# cand1, Cullin-associated and neddylation-dissociated 1, Xenopus tropicalis

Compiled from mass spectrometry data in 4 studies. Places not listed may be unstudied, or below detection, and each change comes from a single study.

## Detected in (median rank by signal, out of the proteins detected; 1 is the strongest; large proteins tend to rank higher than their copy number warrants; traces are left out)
* embryo — no. 58 of 1900 (1 study)
* stratum corneum — no. 120 of 290 (1 study)
* toe tip with claw — no. 390 of 2100 (1 study)
* toe tip — no. 420 of 2300 (1 study)
* back skin — no. 450 of 2100 (1 study)

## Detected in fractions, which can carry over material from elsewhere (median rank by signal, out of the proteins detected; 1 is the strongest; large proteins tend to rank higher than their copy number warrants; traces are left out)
* skin, stratum corneum — no. 160 of 1200 (1 study)